Title: Cytochrome b-c1 complex catalytic subunit, mitochondrial (CYT1) in Candida albicans

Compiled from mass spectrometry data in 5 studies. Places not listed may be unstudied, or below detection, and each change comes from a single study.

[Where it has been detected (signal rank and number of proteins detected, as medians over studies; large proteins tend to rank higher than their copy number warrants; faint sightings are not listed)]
cultured cells | #480 of 3600 (3 studies, 260 to 580)
bone marrow-derived macrophages (Mus musculus with Candida albicans) | #1000 of 9300 (1 study)

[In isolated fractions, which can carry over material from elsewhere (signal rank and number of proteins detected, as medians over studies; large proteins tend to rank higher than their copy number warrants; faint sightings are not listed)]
cultured cells, mitochondria | #79 of 2000 (1 study)

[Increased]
Candida albicans SC5314 cells | Spider medium vs YNB minimal medium | 2.2-fold (n=4)